BP0208 (Oxidoreductase) in Bordetella pertussis

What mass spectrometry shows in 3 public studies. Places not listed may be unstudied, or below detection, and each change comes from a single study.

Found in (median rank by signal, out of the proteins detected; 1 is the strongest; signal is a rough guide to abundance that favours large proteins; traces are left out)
  cultured cells  #950 of 1500 (3 studies, 450 to 1300)

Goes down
  hfq deletion vs wild type, both in iron-replete medium — Bordetella pertussis Tohama I cultured in Steiner-Scholte medium — quantified only in WT iron-replete (n=4)
  hfq deletion vs wild type, both in iron-depleted medium — Bordetella pertussis Tohama I cultured in Steiner-Scholte medium — quantified only in WT iron-depleted (n=4)